== CTHT_0016150 Calcium/calmodulin dependent protein kinase-like protein, Chaetomium thermophilum ==

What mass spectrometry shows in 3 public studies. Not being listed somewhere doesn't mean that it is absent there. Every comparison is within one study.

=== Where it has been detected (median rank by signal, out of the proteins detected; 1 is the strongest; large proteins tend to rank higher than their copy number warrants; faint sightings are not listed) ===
- cultured cells [no. 550 of 5000 (1 study)]
- mycelium [no. 1000 of 3700 (1 study)]

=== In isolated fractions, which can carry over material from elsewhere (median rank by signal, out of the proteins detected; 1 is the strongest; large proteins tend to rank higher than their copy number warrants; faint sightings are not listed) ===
- cultured cells, high-molecular-weight SEC fractions [no. 830 of 3000 (1 study)]